== Caenorhabditis elegans cdc-26 (Anaphase-promoting complex subunit CDC26) ==

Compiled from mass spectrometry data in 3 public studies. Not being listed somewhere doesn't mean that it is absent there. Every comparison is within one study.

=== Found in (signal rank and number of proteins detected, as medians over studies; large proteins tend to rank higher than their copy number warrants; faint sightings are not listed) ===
whole organism | #3000 of 4500 (1 study)

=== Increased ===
day 5 vs day 1 of adulthood, wild type [whole adult C. elegans worms]: 4.8x (n=4)

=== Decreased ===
tif-1A RNAi vs control RNAi at adult day 12 [whole adult Caenorhabditis elegans worms fed E. coli HT115]: 2.5x (n=5)